Tnfaip8 Tumor necrosis factor alpha-induced protein 8, Rattus norvegicus

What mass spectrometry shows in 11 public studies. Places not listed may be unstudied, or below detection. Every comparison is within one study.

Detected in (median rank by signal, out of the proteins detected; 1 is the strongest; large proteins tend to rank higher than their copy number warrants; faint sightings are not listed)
NR8383 cells; #1600 of 6000 (1 study)
kidney; #2100 of 7300 (3 studies, 1600 to 2300)
kidney tubules; #2500 of 5900 (1 study)
lung; #3300 of 7600 (2 studies, 3100 to 3500)
frontal cortex; #3500 of 6700 (1 study)
right ventricle; #3100 of 5300 (1 study)
left atrium; #3400 of 5600 (1 study)
left ventricle; #3600 of 5400 (1 study)
glomerulus; #4100 of 6200 (1 study)
right atrium; #4000 of 5700 (1 study)
hippocampus; #5300 of 8500 (2 studies, 5100 to 5400)

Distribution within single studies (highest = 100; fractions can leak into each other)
kidney 100, lung 44

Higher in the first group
angiotumoroid (tumor cells plus microvascular fragments) vs tumor cell spheroid, in angiotumoroids of primary rat breast tumor cells co-cultured with adipose-derived microvascular fragments in low-attachment culture vs spheroids of primary rat breast tumor cells grown in low-attachment culture: 1.8-fold (n=4)
angiotumoroid (tumor cells plus microvascular fragments) vs microvascular fragment spheroid, in angiotumoroids of primary rat breast tumor cells co-cultured with adipose-derived microvascular fragments in low-attachment culture vs spheroids of rat adipose-derived microvascular fragments grown in low-attachment culture: 3.2-fold (n=4)

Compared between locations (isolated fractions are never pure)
tubules vs glomeruli, after ex vivo perifusion, in Rattus norvegicus: 2.8-fold higher (n=3)
lung vs kidney, in Rattus norvegicus: 2.4-fold lower (n=4)